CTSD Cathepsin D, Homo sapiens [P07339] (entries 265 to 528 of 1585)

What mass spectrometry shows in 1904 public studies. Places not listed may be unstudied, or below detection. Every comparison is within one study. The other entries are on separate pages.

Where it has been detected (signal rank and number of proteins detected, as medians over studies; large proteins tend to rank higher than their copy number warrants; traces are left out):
acute myeloid leukemia cells; #180 of 4300 (1 study)
MRC-5 cells (Homo sapiens with Simian adenovirus Y25 with Severe acute respiratory syndrome coronavirus 2); #210 of 5900 (1 study)
glomeruli; #110 of 1600 (3 studies, 30 to 140)
HUVEC; #210 of 6000 (7 studies, 56 to 750)
tear fluid and conjunctival cells; #91 of 1100 (1 study)
kidney cortex; #150 of 3100 (3 studies, 68 to 440)
UPMM2 cells; #150 of 3000 (1 study)
interventricular septum; #200 of 5400 (1 study)
infrarenal aorta; #140 of 2300 (1 study)
DKFZ-BT66 cells; #210 of 5700 (1 study)
MCF7-TR cells; #100 of 1300 (1 study)
coronary artery endothelial cells; #180 of 3900 (4 studies, 120 to 220)
PANC-1 and stellate cell co-culture; #130 of 2200 (1 study)
bile duct; #150 of 2800 (2 studies, 140 to 160)
middle temporal gyrus; #160 of 3200 (1 study)
amygdala; #120 of 1700 (1 study)
glomerulus; #120 of 1600 (6 studies, 64 to 170)
mesangial cells; #240 of 6800 (1 study)
fibroblasts (Homo sapiens with human cytomegalovirus); #230 of 6600 (1 study)
paraganglioma; #170 of 3500 (1 study)
bile; #130 of 2000 (2 studies, 110 to 150)
1411H cells; #130 of 2100 (1 study)
myoblasts; #150 of 2700 (2 studies)
brainstem organoids; #160 of 3000 (1 study)
internal thoracic artery endothelial cells; #160 of 3000 (1 study)
exocrine pancreas; #230 of 5800 (2 studies, 220 to 240)
A431 cells; #230 of 6200 (4 studies, 57 to 780)
fibroblasts; #200 of 4700 (4 studies, 72 to 260)
RMG-1 cells; #150 of 2500 (1 study)
Purkinje cells; #180 of 3400 (1 study)
left atrium; #220 of 5300 (1 study)
KYSE-270 cells; #270 of 8300 (1 study)
HFF-1 cells (Homo sapiens with Human betaherpesvirus 5); #220 of 5100 (1 study)
U-87 MG cells; #220 of 5200 (4 studies, 59 to 520)
perirhinal cortex; #210 of 4900 (1 study)
intermediate monocytes; #190 of 4100 (1 study)
MRC-5 cells; #180 of 3500 (3 studies, 150 to 660)
TT cells; #270 of 8100 (1 study)
pleura; #230 of 5500 (1 study)
olfactory bulb; #170 of 3000 (2 studies, 150 to 180)
2102Ep cells; #170 of 3200 (1 study)
iris; #160 of 2800 (1 study)
trophectoderm-like cells; #280 of 8600 (1 study)
BT12 cells; #150 of 2400 (1 study)
myoblasts (Homo sapiens with Zika virus); #180 of 3300 (1 study)
Panc 10.05 cells; #230 of 5500 (1 study)
ileum; #180 of 3500 (1 study)
MOLT-16 cells; #180 of 3400 (1 study)
vestibular schwannoma; #72 of 530 (1 study)
upper respiratory tract swabs (Homo sapiens with Severe acute respiratory syndrome coronavirus 2); #110 of 1200 (1 study)
limbal epithelial stem cells; #200 of 4100 (1 study)
glioblastoma tumor; #180 of 3100 (1 study)
dorsolateral prefrontal cortex; #170 of 2800 (1 study)
sensorimotor cortex; #180 of 3200 (1 study)
podocytes; #160 of 2700 (2 studies, 82 to 250)
bone marrow leukemic blasts; #150 of 2200 (1 study)
neuroepithelial stem cells; #180 of 3200 (1 study)
iPSC-derived cardiomyocytes; #220 of 4600 (8 studies, middle half 190 to 320)
vertebra bone marrow; #240 of 5400 (1 study)
carotid artery; #120 of 1300 (2 studies, 42 to 190)
PL-21 cells; #250 of 5700 (1 study)
liver sinusoidal endothelial cells; #270 of 6800 (1 study)
VM-Cub-1 cells; #160 of 2400 (1 study)
testis; #200 of 3900 (2 studies, 150 to 250)
SW1990 cells; #270 of 7000 (1 study)
gastric tumor stroma; #130 of 1500 (1 study)
feces; #81 of 610 (1 study)
BJ fibroblasts; #160 of 2500 (1 study)
cerebral cortex; #220 of 4600 (6 studies, 41 to 370)
substantia nigra; #190 of 3200 (4 studies, 100 to 260)
mural thrombus; #140 of 1700 (1 study)
medulla oblongata; #180 of 2900 (1 study)
NCI-H1975 cells; #250 of 5500 (2 studies, 200 to 290)
seminal plasma; #40 of 140 (1 study)
H292 cells; #140 of 1700 (1 study)
iPSC-derived midbrain dopaminergic neurons; #270 of 6800 (2 studies, 120 to 430)
neural retina; #95 of 810 (1 study)
cerebellum; #200 of 3700 (5 studies, 190 to 350)
glioma stem cells; #280 of 7000 (3 studies, 110 to 330)
adipocytes; #210 of 3700 (2 studies, 140 to 270)
WI-38 cells; #170 of 2500 (1 study)
kidney tubulointerstitium; #280 of 6800 (1 study)
keratinocytes; #220 of 4100 (6 studies, 71 to 410)
subcutaneous adipose tissue; #190 of 3100 (4 studies, 120 to 300)
aortic smooth muscle cells; #250 of 5300 (1 study)
nasal secretions; #130 of 1400 (1 study)
EA.hy926 cells; #300 of 7900 (2 studies, 270 to 340)
Caki-2 cells; #160 of 2100 (2 studies, 70 to 240)
iPSC-derived neurons; #280 of 6800 (6 studies, 170 to 350)
Caki-1 cells; #160 of 2200 (3 studies, 57 to 160)
skin fibroblasts; #220 of 3900 (10 studies, middle half 120 to 260)
monocytes; #180 of 2900 (4 studies, 94 to 400)
bone marrow; #210 of 3800 (2 studies, 200 to 220)
ovarian carcinoma; #230 of 4400 (1 study)
urine; #94 of 730 (15 studies, middle half 86 to 150)
endometrial organoids; #110 of 1100 (1 study)
NCH82 cells; #180 of 2600 (1 study)
jejunum; #45 of 160 (1 study)
VCaP cells; #280 of 6300 (2 studies, 140 to 420)
meninges; #190 of 2800 (2 studies, 150 to 230)
Ewing sarcoma cells; #300 of 7300 (1 study)
pancreatic tumor stroma; #160 of 1900 (1 study)
pancreas; #210 of 3600 (6 studies, 69 to 300)
CHP-212 cells; #160 of 1900 (1 study)
Huh7 cells (Homo sapiens with Dengue virus); #150 of 1800 (1 study)
CA1 region of hippocampus; #260 of 5300 (1 study)
SK-N-SH cells; #210 of 3300 (1 study)
colorectal cancer organoids; #250 of 4600 (4 studies, 25 to 740)
cancer-associated fibroblasts; #300 of 6700 (2 studies, 160 to 440)
RD cells; #320 of 7700 (2 studies, 280 to 360)
iPSC-derived myoblasts; #280 of 5700 (1 study)
A549 cells; #290 of 6200 (32 studies, middle half 180 to 520)
AML cells; #280 of 5800 (4 studies, 120 to 600)
DLD-1 cells; #230 of 3800 (9 studies, middle half 210 to 280)
cerebral organoids; #270 of 5400 (9 studies, middle half 200 to 510)
Huh7 cells (Homo sapiens with Poliovirus); #160 of 1800 (1 study)
retina; #240 of 4100 (2 studies, 120 to 350)
mobilized peripheral blood CD34+ cells; #340 of 8300 (1 study)
skin; #160 of 1800 (17 studies, middle half 79 to 210)
gingival fibroblasts (Homo sapiens with Human alphaherpesvirus 1); #270 of 5200 (1 study)
SKOV3-IP1 cells; #300 of 6300 (1 study)
HCA2 fibroblasts; #170 of 2000 (1 study)
Hs 578T cells; #280 of 5800 (1 study)
mitral valve; #160 of 1900 (2 studies, 130 to 190)
epidermal keratinocytes; #200 of 2900 (3 studies, 110 to 380)
Huh7 cells (Homo sapiens with Severe acute respiratory syndrome coronavirus 2); #290 of 5900 (2 studies, 260 to 320)
tumor; #300 of 6200 (1 study)
CD8+ CAR-T cells; #300 of 6400 (1 study)
3D intestinal model (Homo sapiens with Entamoeba histolytica); #130 of 1200 (1 study)
LGG275 astrocytoma cells; #280 of 5300 (1 study)
thyroid gland; #240 of 4000 (3 studies, 77 to 310)
Huh7 cells; #300 of 6200 (13 studies, middle half 210 to 320)
brain organoids (Homo sapiens with Oropouche virus); #280 of 5200 (1 study)
abdominal aorta; #94 of 600 (1 study)
dermal interstitial fluid; #140 of 1300 (1 study)
prostate cancer cells; #260 of 4500 (4 studies, 72 to 600)
breast; #180 of 2300 (6 studies, 140 to 320)
colorectal adenoma; #280 of 5200 (2 studies, 260 to 290)
RH36 cells; #250 of 4300 (1 study)
umbilical vein endothelial cells; #250 of 4100 (6 studies, 160 to 910)
placenta barrier model; #320 of 7000 (1 study)
HFF-1 cells; #270 of 4700 (4 studies, 180 to 290)
induced pluripotent stem cells; #320 of 6700 (19 studies, middle half 240 to 460)
KG-1a cells; #300 of 6000 (1 study)
white matter; #170 of 2000 (6 studies, 130 to 380)
pelvis bone marrow; #290 of 5500 (1 study)
NIH:OVCAR-3 cells; #280 of 4900 (1 study)
ABC-1 cells; #230 of 3300 (1 study)
ocular surface; #160 of 1600 (1 study)
prefrontal cortex; #160 of 1600 (3 studies, 140 to 300)
high-grade glioma; #230 of 3500 (2 studies, 180 to 290)
hippocampus; #260 of 4100 (4 studies, 150 to 300)
olfactory mucosa; #230 of 3300 (1 study)
meibomian gland carcinoma cells; #240 of 3800 (1 study)
mesenchymal stem cells; #280 of 4800 (4 studies, 38 to 690)
colon; #210 of 2700 (9 studies, middle half 190 to 240)
CuFi-5 cells; #240 of 3700 (1 study)
cerebrospinal fluid; #110 of 680 (34 studies, middle half 84 to 130)
cytotrophoblast progenitor cells; #220 of 2900 (1 study)
NCM460 cells; #150 of 1300 (1 study)
MFM223 and MDA-MB-231 cells; #340 of 6900 (1 study)
breast cell lines; #200 of 2300 (1 study)
451Lu cells; #260 of 4000 (1 study)
prostate cancer organoids; #350 of 7100 (1 study)
right atrium; #300 of 5200 (2 studies, 180 to 420)
intestinal organoids; #140 of 1200 (2 studies, 110 to 170)
MUTZ-3 cells; #270 of 4200 (1 study)
foreskin fibroblasts; #230 of 3000 (3 studies, 220 to 570)
MDA-MB-468 cells; #290 of 4800 (4 studies, 280 to 590)
KM12 cells; #310 of 5500 (2 studies, 210 to 420)
LS1034 cells; #380 of 7900 (1 study)
iPSC-derived podocytes; #250 of 3400 (1 study)
neurons; #330 of 5800 (1 study)
naive pluripotent stem cells; #280 of 4300 (1 study)
DKFZ-BT40 cells; #320 of 5600 (1 study)
parietal cortex; #270 of 3700 (1 study)
BLM cells; #380 of 7700 (1 study)
spleen; #250 of 3200 (1 study)
Tig120 fibroblasts; #260 of 3500 (1 study)
BEAS-2B cells; #220 of 2500 (3 studies, 220 to 330)
HPAF-II cells; #230 of 2700 (3 studies, 85 to 250)
temporal lobe; #270 of 3800 (1 study)
thyroid; #200 of 1900 (3 studies, 170 to 290)
ChiPS4 cells; #280 of 3900 (1 study)
CHLA-266 cells; #240 of 2700 (1 study)
ascending colon; #220 of 2300 (1 study)
iPS cells; #260 of 3400 (5 studies, 200 to 320)
DAOY cells; #350 of 5900 (2 studies, 290 to 410)
HK-2 cells; #310 of 4600 (2 studies, 81 to 540)
uterine fluid; #220 of 2400 (1 study)
HFF-1 cells (Homo sapiens with Monkeypox virus); #250 of 3000 (1 study)
ACHN cells; #270 of 3400 (1 study)
H226 cells; #260 of 3100 (1 study)
WM989-A6-G3 cells; #78 of 280 (1 study)
peripheral nerve; #98 of 450 (1 study)
visceral adipose tissue; #220 of 2300 (3 studies, 120 to 420)
pancreatic ductal adenocarcinoma cells; #180 of 1400 (1 study)
GAMG cells; #390 of 7000 (2 studies)
urothelial tumor cells; #290 of 3700 (1 study)
MV4-11 cells; #380 of 6300 (6 studies, 130 to 800)
HaCaT cells; #220 of 2100 (9 studies, middle half 160 to 280)
SCaBER cells; #350 of 5400 (1 study)
LNCaP AI cells; #390 of 6700 (1 study)
CD34+ hematopoietic stem/progenitor cells; #400 of 7000 (1 study)
patient-derived tumoroids; #390 of 6600 (1 study)
LNCaP cells; #340 of 5000 (8 studies, middle half 180 to 440)
double-positive cells; #360 of 5800 (1 study)
urothelial tumoroids; #300 of 3800 (1 study)
H441 cells; #420 of 7600 (3 studies, 300 to 560)
intervertebral disc (Homo sapiens with Mycobacterium tuberculosis); #180 of 1400 (1 study)
oral squamous cell carcinoma; #330 of 4600 (1 study)
iPSC-derived cardiomyocyte differentiation culture; #320 of 4400 (1 study)
PeTa cells; #300 of 3700 (1 study)
TEX cells; #400 of 6800 (1 study)
entorhinal cortex; #340 of 4800 (1 study)
92-1 cells; #260 of 2900 (1 study)
cultured cancer cells; #450 of 8300 (1 study)
A549 cells (Homo sapiens with Influenza B virus); #360 of 5300 (1 study)
CD34+ bone marrow cells; #320 of 4100 (1 study)
proximal colon; #190 of 1600 (1 study)
cholangiocytes; #430 of 7500 (1 study)
WaGa cells (Homo sapiens with Merkel cell polyomavirus); #320 of 4200 (1 study)
A549-hACE2 cells; #400 of 6700 (1 study)
IGROV1 cells; #360 of 5200 (1 study)
ileal surface epithelium; #160 of 1100 (1 study)
neural progenitor cells; #380 of 5700 (5 studies, 130 to 670)
SK-MEL-147 cells; #440 of 8000 (1 study)
UPMM3 cells; #280 of 3200 (1 study)
distal colon; #200 of 1600 (1 study)
skull bone marrow; #330 of 4300 (1 study)
N/TERT keratinocytes; #340 of 4700 (1 study)
PL45 cells; #250 of 2500 (1 study)
neural stem cells; #460 of 8400 (2 studies, 380 to 540)
cardiac organoids; #370 of 5200 (2 studies, 320 to 420)
nasal mucosa; #250 of 2400 (2 studies, 140 to 360)
brain; #340 of 4500 (4 studies, 250 to 390)
Caco-2 cells; #320 of 4000 (6 studies, 74 to 530)
NB4 cells; #360 of 4900 (2 studies, 18 to 700)
KURAMOCHI cells; #360 of 5100 (1 study)
PEO1 cells; #410 of 6300 (1 study)
SF188 cells; #270 of 2800 (1 study)
RT-112 cells; #260 of 2600 (2 studies, 210 to 320)
germinal vesicle oocytes; #410 of 6000 (1 study)
epidermis; #200 of 1400 (6 studies, 41 to 340)
temporal artery; #340 of 4200 (1 study)
A549 cells (Homo sapiens with Influenza A virus); #450 of 7100 (4 studies, 280 to 690)
bone marrow mesenchymal stem cells; #340 of 4000 (3 studies, 200 to 650)
bronchial epithelial cells (Homo sapiens with Severe acute respiratory syndrome-related coronavirus); #390 of 5400 (1 study)
IMR-90 cells; #490 of 8500 (1 study)
JHOC-5 cells; #450 of 6900 (2 studies, 320 to 570)
anterior lens capsule; #400 of 5500 (1 study)
OVCAR-3 cells; #460 of 7300 (3 studies, 430 to 520)
Mono-Mac-6 cells; #420 of 6000 (1 study)
gingival crevicular fluid (Homo sapiens with microbial community); #270 of 2500 (1 study)
terminal ileum; #210 of 1500 (1 study)
BJ-5ta cells; #440 of 6400 (1 study)
DU145 cells; #430 of 6200 (2 studies)
cortical neurons; #260 of 2200 (1 study)
decidua; #240 of 1900 (1 study)
Huh1 cells; #420 of 5900 (2 studies, 330 to 510)
SGBS preadipocytes; #280 of 2600 (1 study)
Caco-2 cells (Homo sapiens with Severe acute respiratory syndrome coronavirus 2); #400 of 5200 (3 studies, 250 to 410)
premotor cortex; #340 of 3700 (1 study)
bone marrow plasma cells; #400 of 4900 (2 studies, 250 to 540)